== Arabidopsis thaliana TATC Sec-independent protein translocase protein TATC, chloroplastic ==

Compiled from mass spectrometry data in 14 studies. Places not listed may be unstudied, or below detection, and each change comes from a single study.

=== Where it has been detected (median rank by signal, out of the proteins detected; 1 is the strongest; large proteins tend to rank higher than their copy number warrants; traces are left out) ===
• shoot — rank 2100 of 6000 (3 studies, 1800 to 2700)
• rosette — rank 2400 of 4600 (2 studies, 2300 to 2500)
• leaf — rank 2000 of 3200 (2 studies, 1900 to 2200)
• seedling — rank 2700 of 5100 (4 studies, 1500 to 3700)
• whole plant — rank 4200 of 7300 (2 studies, 1800 to 6600)

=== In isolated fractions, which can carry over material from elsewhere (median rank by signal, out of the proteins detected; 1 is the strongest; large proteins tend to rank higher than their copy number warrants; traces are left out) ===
• leaf, thylakoid BN-PAGE band 1 — rank 38 of 460 (1 study)
• leaf, thylakoid BN-PAGE band 2 — rank 61 of 440 (1 study)
• leaf, thylakoid BN-PAGE band 3 — rank 86 of 380 (1 study)
• shoot, thylakoids — rank 230 of 2600 (1 study)

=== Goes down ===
• 8-day-old dark-grown seedlings of Arabidopsis thaliana; lon1-1 mutant vs wild type Col-0: 1.7-fold (n=3)